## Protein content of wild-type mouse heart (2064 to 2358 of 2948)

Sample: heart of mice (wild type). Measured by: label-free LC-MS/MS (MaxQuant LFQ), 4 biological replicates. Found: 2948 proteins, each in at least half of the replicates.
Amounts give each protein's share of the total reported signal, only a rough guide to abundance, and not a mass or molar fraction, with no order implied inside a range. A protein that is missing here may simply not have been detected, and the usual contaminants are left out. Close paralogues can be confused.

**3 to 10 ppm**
ATP-binding cassette sub-family F member 2 (Abcf2) [Q99LE6]; Phosphatidylserine lipase ABHD16A (Abhd16a) [Q9Z1Q2]; Acetyl-CoA acetyltransferase, cytosolic (Acat2) [Q8CAY6]; Acyl-coenzyme A thioesterase 1 (Acot1) [O55137]; Peroxisomal acyl-coenzyme A oxidase 3 (Acox3) [Q9EPL9]; Long-chain-fatty-acid--CoA ligase 6 (Acsl6) [Q91WC3]; Acetyl-coenzyme A synthetase, cytoplasmic (Acss2) [Q9QXG4]; Gamma-adducin (Add3) [Q9QYB5]; Acireductone dioxygenase (Adi1) [Q99JT9]; Afadin (Afdn) [Q9QZQ1]; Mitochondrial inner membrane m-AAA protease component AFG3L1 (Afg3l1) [Q920A7]; S-adenosylhomocysteine hydrolase-like protein 1 (Ahcyl1/Ahcyl2) [Q80SW1]; A-kinase anchor protein 1, mitochondrial (Akap1) [O08715]; 1,5-anhydro-D-fructose reductase (Akr1e2) [Q9DCT1]; Protein AMBP (Ambp) [Q07456]; Acidic leucine-rich nuclear phosphoprotein 32 family member E (Anp32e) [P97822]; ADP-ribosylation factor GTPase-activating protein 2 (Arfgap2) [Q99K28]; E3 ubiquitin-protein ligase ARIH1 (Arih1) [Q9Z1K5]; Damage-control phosphatase ARMT1 (Armt1) [A6H630]; Actin-related protein 2/3 complex subunit 5 (Arpc5) [Q9CPW4]; GPI-linked NAD(P)(+)--arginine ADP-ribosyltransferase 1 (Art1) [Q60935]; V-type proton ATPase subunit C 1 (Atp6v1c1) [Q9Z1G3]; V-type proton ATPase subunit D (Atp6v1d) [P57746]; Ataxin-10 (Atxn10) [P28658]; UPF0696 protein C11orf68 homolog (Bles03) [Q8VD62]; Carbonic anhydrase 4 (Ca4) [Q64444]; Caldesmon 1 (Cald1) [Q8VCQ8]; Calcium/calmodulin-dependent protein kinase type 1 (Camk1) [Q91YS8].
Carnosine N-methyltransferase (Carnmt1) [Q80UY1]; Coiled-coil domain-containing protein 127 (Ccdc127) [Q3TC33]; PAT complex subunit CCDC47 (Ccdc47) [Q9D024]; CMRF35-like molecule 9 (Cd300lg) [Q1ERP8]; ADP-ribosyl cyclase/cyclic ADP-ribose hydrolase 1 (Cd38) [P56528]; Protein CEBPZOS (Cebpzos) [Q8BTE5]; Centrosomal protein of 135 kDa (Cep135) [Q6P5D4]; Complement factor I (Cfi) [Q61129]; Calcineurin B homologous protein 1 (Chp1) [P61022]; N-acylneuraminate cytidylyltransferase (Cmas) [Q99KK2]; COX assembly mitochondrial protein 2 homolog (Cmc2) [Q8K199]; Calponin-1 (Cnn1) [Q08091]; Coatomer subunit epsilon (Cope) [O89079]; Coatomer subunit zeta-1 (Copz1) [P61924]; Heme A synthase COX15 (Cox15) [Q8BJ03]; Complement component receptor 1-like protein (Cr1l) [Q64735]; Casein kinase I isoform alpha (Csnk1a1) [Q8BK63]; Cysteine and glycine-rich protein 1 (Csrp1) [P97315]; Cytochrome P450 4B1 (Cyp4b1) [Q64462]; Dynactin subunit 4 (Dctn4) [Q8CBY8]; N(G),N(G)-dimethylarginine dimethylaminohydrolase 1 (Ddah1) [Q9CWS0]; Probable ATP-dependent RNA helicase DDX17 (Ddx17) [Q501J6]; ATP-dependent RNA helicase DDX3X (Ddx3x/D1Pas1) [Q62167]; Dehydrogenase/reductase SDR family member 7B (Dhrs7b) [Q99J47]; ATP-dependent RNA helicase DHX15 (Dhx15) [O35286]; Dip2c protein (Dip2c) [B2RQ71]; Dynein axonemal heavy chain 7 (Dnah7b) [L7N1Y0]; DnaJ homolog subfamily C member 7 (Dnajc7) [Q9QYI3].
D-aminoacyl-tRNA deacylase 1 (Dtd1) [Q9DD18]; Thymidylate kinase (Dtymk) [P97930]; Dynein light chain Tctex-type 1 (Dynlt1) [P51807]; Eukaryotic translation initiation factor 2A (Eif2a) [Q8BJW6]; Eukaryotic translation initiation factor 2 subunit 2 (Eif2s2) [Q99L45]; Eukaryotic translation initiation factor 4E type 3 (Eif4e3) [Q9DBB5]; ER membrane protein complex subunit 2 (Emc2) [Q9CRD2]; Enolase-phosphatase E1 (Enoph1) [Q8BGB7]; Bis(5'-adenosyl)-triphosphatase enpp4 (Enpp4) [Q8BTJ4]; F-box only protein 40 (Fbxo40) [P62932]; Peptidyl-prolyl cis-trans isomerase FKBP2 (Fkbp2) [P45878]; Ras GTPase-activating protein-binding protein 2 (G3bp2) [P97379]; Galactose-1-phosphate uridylyltransferase (Galt) [Q03249]; Glutamyl-tRNA(Gln) amidotransferase subunit B, mitochondrial (Gatb) [Q99JT1]; ADP-ribosylation factor-binding protein GGA1 (Gga1) [Q8R0H9]; Glycolipid transfer protein (Gltp) [Q9JL62]; Guanine nucleotide-binding protein G(I)/G(S)/G(O) subunit gamma-11 (Gng11) [P61953]; N-acetylglucosamine-6-sulfatase (Gns) [Q8BFR4]; Golgi reassembly-stacking protein 2 (Gorasp2) [Q99JX3]; G-protein-signaling modulator 1 (Gpsm1) [Q6IR34]; Histone H1.1 (H1-1) [P43275]; H-2 class I histocompatibility antigen, K-B alpha chain (H2-K1) [P01901]; Histone deacetylase 2 (Hdac2) [P70288]; E3 ubiquitin-protein ligase HECTD1 (Hectd1) [Q69ZR2]; Probable E3 ubiquitin-protein ligase HERC4 (Herc4) [Q6PAV2]; Hepatocyte growth factor-regulated tyrosine kinase substrate (Hgs) [Q99LI8]; Heterogeneous nuclear ribonucleoprotein D-like (Hnrnpdl) [Q9Z130]; Heterogeneous nuclear ribonucleoprotein H3 (Hnrnph3) [D3YWT1].
Estradiol 17-beta-dehydrogenase 11 (Hsd17b11) [Q9EQ06]; Heat shock protein beta-3 (Hspb3) [Q9QZ57]; Protein HTATIP2 (Htatip2) [Q9Z2G9]; Putative hydroxypyruvate isomerase (Hyi) [Q8R1F5]; Immunoglobulin kappa chain variable 8-27 (Igkv8-27) [A0A075B5N4]; Interleukin enhancer-binding factor 2 (Ilf2) [Q9CXY6]; Inositol polyphosphate 1-phosphatase (Inpp1) [P49442]; Inositol-3-phosphate synthase 1 (Isyna1) [Q9JHU9]; KN motif and ankyrin repeat domain-containing protein 2 (Kank2) [Q8BX02]; Kinesin light chain 1 (Klc1) [O88447]; Glutathione S-transferase LANCL1 (Lancl1) [O89112]; Probable leucine--tRNA ligase, mitochondrial (Lars2) [Q8VDC0]; Lipid droplet-associated hydrolase (Ldah) [Q8BVA5]; Galectin-related protein (Lgalsl) [Q8VED9]; LIM and senescent cell antigen-like-containing domain protein 1 (Lims1) [Q99JW4]; Leucine-rich HEV glycoprotein (Lrg1) [Q91XL1]; U6 snRNA-associated Sm-like protein LSm8 (Lsm8) [Q6ZWM4]; Protein mago nashi homolog 2 (Magohb/Magoh) [Q9CQL1]; MAP7 domain-containing protein 1 (Map7d1) [A2AJI0]; Mitogen-activated protein kinase 9 (Mapk9) [Q9WTU6]; Cell surface glycoprotein MUC18 (Mcam) [Q8R2Y2]; Mast cell protease 4 (Mcpt4) [P21812]; Calcium uniporter protein, mitochondrial (Mcu) [Q3UMR5]; LRP chaperone MESD (Mesd) [Q9ERE7]; Lactadherin (Mfge8) [P21956]; Mitofusin-2 (Mfn2) [Q80U63]; Microsomal glutathione S-transferase 1 (Mgst1) [Q91VS7]; Malectin (Mlec) [Q6ZQI3].
Adenylyltransferase and sulfurtransferase MOCS3 (Mocs3) [A2BDX3]; Large ribosomal subunit protein uL11m (Mrpl11) [Q9CQF0]; Large ribosomal subunit protein uL30m (Mrpl30) [Q9D7N6]; Large ribosomal subunit protein mL48 (Mrpl48) [Q8JZS9]; Large ribosomal subunit protein mL53 (Mrpl53) [Q9D1H8]; Small ribosomal subunit protein uS2m (Mrps2) [Q924T2]; Small ribosomal subunit protein bS21m (Mrps21) [P58059]; Small ribosomal subunit protein bS1m (Mrps28) [Q9CY16]; Small ribosomal subunit protein bS6m (Mrps6) [P58064]; NADH-ubiquinone oxidoreductase chain 2 (mt-Nd2) [P03893]; Microtubule-associated tumor suppressor 1 homolog (Mtus1) [Q5HZI1]; Major urinary protein 2 (Mup2) [P11589]; Myosin-10 (Myh10) [Q61879]; Unconventional myosin-Id (Myo1d) [Q5SYD0]; N-alpha-acetyltransferase 10 (Naa10) [Q9QY36]; N-alpha-acetyltransferase 50 (Naa50) [Q6PGB6]; Gamma-soluble NSF attachment protein (Napg) [Q9CWZ7]; Asparaginyl-tRNA synthetase (Nars2) [Q8BGV0]; BOS complex subunit NCLN (Ncln) [Q8VCM8]; NADH dehydrogenase (ubiquinone) complex I, assembly factor 6 (Ndufaf6) [A2AIL4]; Serine/threonine-protein kinase Nek7 (Nek7) [Q9ES74]; Serine/threonine-protein kinase Nek9 (Nek9) [Q8K1R7]; Neurolysin, mitochondrial (Nln) [Q91YP2]; Nucleolar protein 58 (Nop58) [Q6DFW4]; Cytosolic 5'-nucleotidase 1A (Nt5c1a) [A3KFX0]; Acyl-coenzyme A diphosphatase NUDT19 (Nudt19) [P11930]; Purkinje cell protein 4-like protein 1 (Pcp4l1) [Q6W8Q3]; Programmed cell death protein 10 (Pdcd10) [Q8VE70].
Peptide deformylase, mitochondrial (Pdf) [S4R2K0]; Platelet endothelial cell adhesion molecule (Pecam1) [Q08481]; Peflin (Pef1) [Q8BFY6]; Protein pelota homolog (Pelo) [Q80X73]; Membrane-associated progesterone receptor component 1 (Pgrmc1) [O55022]; Phytanoyl-CoA dioxygenase, peroxisomal (Phyh) [O35386]; Putative phospholipase B-like 2 (Plbd2) [Q3TCN2]; 1-phosphatidylinositol 4,5-bisphosphate phosphodiesterase delta-1 (Plcd1) [Q8R3B1]; Protein phosphatase Mn(2+)-dependent 1K (Ppm1k) [Q8BXN7]; Protein phosphatase 1 regulatory subunit 14C (Ppp1r14c) [Q8R4S0]; Serine/threonine-protein phosphatase 2A 55 kDa regulatory subunit B delta isoform (Ppp2r2d) [Q925E7]; Serine/threonine-protein phosphatase 6 regulatory subunit 3 (Ppp6r3) [Q922D4]; 5'-AMP-activated protein kinase subunit gamma-2 (Prkag2) [Q91WG5]; Protein kinase C alpha type (Prkca) [P20444]; Protein PRRC1 (Prrc1) [Q3UPH1]; Phosphatidylglycerophosphatase and protein-tyrosine phosphatase 1 (Ptpmt1) [Q66GT5]; Apoptosis-associated speck-like protein containing a CARD (Pycard) [Q9EPB4]; Protein preY, mitochondrial (Pyurf) [Q9D1C3]; Ras-related protein Rab-35 (Rab35) [Q6PHN9]; Ras-related protein Rab-3D (Rab3d) [P35276]; Ras-related protein Rab-5A (Rab5a) [Q9CQD1]; Ras-related protein Rab-8A (Rab8a) [P55258]; Geranylgeranyl transferase type-2 subunit beta (Rabggtb) [P53612]; Ras-related protein Ral-B (Ralb) [Q9JIW9]; Ral GTPase-activating protein subunit beta (Ralgapb) [Q8BQZ4]; Rap1 GTPase-GDP dissociation stimulator 1 (Rap1gds1) [E9Q912]; Ras association (RalGDS/AF-6) and pleckstrin homology domains 1 (Raph1) [F2Z4B7]; Retinol-binding protein 1 (Rbp1) [Q00915].
Retinol-binding protein 4 (Rbp4) [Q00724]; E3 ubiquitin-protein ligase RBX1 (Rbx1) [P62878]; Regulator of chromosome condensation (Rcc1) [Q8VE37]; Rab-interacting lysosomal protein (Rilp) [Q5ND29]; Required for meiotic nuclear division protein 1 homolog (Rmnd1) [Q8CI78]; Ubiquitin-ribosomal protein eS31 fusion protein (Rps27a) [P62983]; Ribosomal protein S6 kinase beta-2 (Rps6kb2) [Q9Z1M4]; RNA 3'-terminal phosphate cyclase (RtcA) [Q9D7H3]; SUMO-activating enzyme subunit 1 (Sae1) [Q9R1T2]; SAP domain-containing ribonucleoprotein (Sarnp) [Q9D1J3]; Ribosome maturation protein SBDS (Sbds) [P70122]; Secretory carrier-associated membrane protein 1 (Scamp1) [Q8K021]; SCY1-like protein 2 (Scyl2) [Q8CFE4]; Succinate dehydrogenase assembly factor 2, mitochondrial (Sdhaf2) [Q8C6I2]; SEC24 homolog C, COPII coat complex component (Sec24c) [G3X972]; Protein transport protein Sec61 subunit beta (Sec61b) [Q9CQS8]; Septin-9 (Septin9) [Q80UG5]; Leukocyte elastase inhibitor A (Serpinb1a) [Q9D154]; NAD-dependent protein lipoamidase sirtuin-4, mitochondrial (Sirt4) [Q8R216]; Tricarboxylate transport protein, mitochondrial (Slc25a1) [Q8JZU2]; Solute carrier family 25 member 35 (Slc25a35) [Q5SWT3]; Mitochondrial nicotinamide adenine dinucleotide transporter SLC25A51 (Slc25a51) [Q5HZI9]; STE20-like serine/threonine-protein kinase (Slk) [O54988]; Sphingomyelin phosphodiesterase 2 (Smpd2) [O70572]; Cyclic GMP-AMP phosphodiesterase SMPDL3A (Smpdl3a) [P70158]; U5 small nuclear ribonucleoprotein 200 kDa helicase (Snrnp200) [Q6P4T2]; Sorting nexin-12 (Snx12) [O70493]; Spartin (Spart) [Q8R1X6].
Serrate RNA effector molecule homolog (Srrt) [Q99MR6]; Dolichyl-diphosphooligosaccharide--protein glycosyltransferase subunit STT3B (Stt3b) [Q3TDQ1]; E3 ubiquitin-protein ligase CHIP (Stub1) [Q9WUD1]; Sulfotransferase (Sult1a1) [E9QNL5]; Small ubiquitin-related modifier 1 (Sumo1) [P63166]; Syncoilin (Sync) [Q9EPM5]; Synaptophysin-like protein 1 (Sypl1) [O09117]; Phosphatidate cytidylyltransferase, mitochondrial (Tamm41) [Q3TUH1]; Threonine--tRNA ligase 2, cytoplasmic (Tars3) [Q8BLY2]; Thiamine-triphosphatase (Thtpa) [Q8JZL3]; Mitochondrial import inner membrane translocase subunit Tim17-A (Timm17a) [Q9Z0V8]; Mitochondrial import inner membrane translocase subunit Tim17-B (Timm17b) [Q9Z0V7]; Mitochondrial import inner membrane translocase subunit Tim22 (Timm22) [Q9CQ85]; Transmembrane emp24 domain-containing protein 7 (Tmed7) [E9Q7G1]; Transmembrane emp24 domain-containing protein 9 (Tmed9) [Q99KF1]; Voltage-gated monoatomic cation channel TMEM109 (Tmem109) [Q3UBX0]; Transmembrane protein 186 (Tmem186) [Q9CR76]; Transmembrane protein 43 (Tmem43) [Q9DBS1]; Thioredoxin-related transmembrane protein 1 (Tmx1) [Q8VBT0]; Serine/threonine-protein kinase TNNI3K (Tnni3k) [Q5GIG6]; Transportin-1 (Tnpo1) [Q8BFY9]; Tenascin X (Tnxb) [O35452]; Torsin-1A-interacting protein 1 (Tor1aip1) [Q921T2]; Tumor protein D52 (Tpd52) [Q62393]; Thiopurine S-methyltransferase (Tpmt) [O55060]; Trafficking protein particle complex subunit 3 (Trappc3) [O55013]; TSC22 domain family protein 1 (Tsc22d1) [P62500]; Ubiquitin-associated domain-containing protein 1 (Ubac1) [Q8VDI7].
Ubiquitin-conjugating enzyme E2 B (Ube2b) [P63147]; Ubiquitin-conjugating enzyme E2 D1 (Ube2d1) [P61080]; Ubiquitin-like protein 4A (Ubl4a) [P21126]; UBX domain-containing protein 6 (Ubxn6) [Q99PL6]; Ubiquitin-fold modifier-conjugating enzyme 1 (Ufc1) [Q9CR09]; Ubiquitin carboxyl-terminal hydrolase 13 (Usp13) [Q5BKP2]; Vesicle-associated membrane protein 8 (Vamp8) [O70404]; Intermembrane lipid transfer protein VPS13C (Vps13c) [Q8BX70]; Vacuolar protein sorting 13D (Vps13d) [B1ART1]; Vacuolar protein-sorting-associated protein 25 (Vps25) [Q9CQ80]; Vacuolar protein sorting-associated protein 26B (Vps26b) [Q8C0E2]; Vacuolar protein sorting-associated protein 28 homolog (Vps28) [Q9D1C8]; Vacuolar protein-sorting-associated protein 36 (Vps36) [Q91XD6]; Vacuolar protein sorting-associated protein 4A (Vps4a) [Q8VEJ9]; Vesicle transport through interaction with t-SNAREs homolog 1B (Vti1b) [O88384]; WD repeat and FYVE domain-containing protein 1 (Wdfy1) [E9Q4P1]; WD repeat-containing protein 26 (Wdr26) [Q8C6G8]; Methylosome protein WDR77 (Wdr77) [Q99J09]; WD repeat domain phosphoinositide-interacting protein 1 (Wipi1) [Q8R3E3]; ATP-dependent zinc metalloprotease YME1L1 (Yme1l1) [O88967].

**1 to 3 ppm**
ATP-binding cassette sub-family C member 9 (Abcc9) [P70170]; ATP-binding cassette sub-family F member 1 (Abcf1) [Q6P542]; Mitochondrial 10-formyltetrahydrofolate dehydrogenase (Aldh1l2) [Q8K009]; Amine oxidase [copper-containing] 3 (Aoc3) [O70423]; Ataxin-2 (Atxn2) [O70305]; Complement component C8 alpha chain (C8a) [Q8K182]; Voltage-dependent L-type calcium channel subunit beta-1 (Cacnb1) [Q8R3Z5]; Calcium-regulated heat stable protein 1 (Carhsp1) [Q9CR86]; Phosphatidate cytidylyltransferase 2 (Cds2) [Q99L43]; ATP-dependent clpX-like chaperone, mitochondrial (Clpx) [Q9JHS4]; Coronin-1A (Coro1a) [O89053]; Translation initiation factor eIF2B subunit gamma (Eif2b3) [B1AUN3]; Endoplasmic reticulum membrane protein complex subunit 7 (Emc7) [Q9EP72]; Epsin-1 (Epn1) [Q80VP1]; Constitutive coactivator of PPAR-gamma-like protein 1 (FAM120A) [Q6A0A9]; Fibulin-5 (Fbln5) [Q9WVH9]; Fat storage-inducing transmembrane protein 1 (Fitm1) [Q91V79]; Ketosamine-3-kinase (Fn3krp) [Q8K274].
Homer protein homolog 1 (Homer1) [Q9Z2Y3]; Ig heavy chain V region MOPC 47A (Ighv7-2) [P01786]; Plasma kallikrein (Klkb1) [P26262]; Leucine carboxyl methyltransferase 1 (Lcmt1) [A2RTH5]; Prolow-density lipoprotein receptor-related protein 1 (Lrp1) [Q91ZX7]; MOB-like protein phocein (Mob4) [Q6PEB6]; Large ribosomal subunit protein mL62 (Mrpl58) [Q8R035]; Small ribosomal subunit protein uS3m (Mrps24) [Q9CQV5]; Nicotinate phosphoribosyltransferase (Naprt) [Q8CC86]; SH2/SH3 adapter protein Nck1 (Nck1) [Q99M51]; NudC domain-containing protein 2 (Nudcd2) [Q9CQ48]; ADP-ribose pyrophosphatase, mitochondrial (Nudt9) [Q8BVU5]; Ig kappa chain V-V region MOPC 149 (P01636); Ig kappa chain V-V region L6 (P01638); Phosphatidylserine decarboxylase proenzyme, mitochondrial (Pisd) [Q8BSF4]; Perilipin-2 (Plin2) [P43883]; PC4 and SFRS1-interacting protein (Psip1) [Q99JF8]; Ester hydrolase C11orf54 homolog (Q91V76).
RNA-binding protein 39 (Rbm39) [Q8VH51]; Protein S100-A9 (S100a9) [P31725]; Selenoprotein P (Selenop) [P70274]; Septin-4 (Septin4) [P28661]; Protein Z-dependent protease inhibitor (Serpina10) [Q8R121]; R86 (Serpinb9b) [Q9DAV6]; Small nuclear ribonucleoprotein F (Snrpf) [P62307]; Sequestosome-1 (Sqstm1) [Q64337]; Metalloreductase STEAP3 (Steap3) [Q8CI59]; Threonine synthase-like 1 (Thnsl1) [Q8BH55]; Splicing factor U2AF 35 kDa subunit (U2af1) [Q9D883]; UDP-N-acetylhexosamine pyrophosphorylase-like protein 1 (Uap1l1) [Q3TW96]; SUMO-conjugating enzyme UBC9 (Ube2i) [P63280]; (E3-independent) E2 ubiquitin-conjugating enzyme UBE2O (Ube2o) [Q6ZPJ3]; YTH domain-containing family protein 3 (Ythdf3) [Q8BYK6].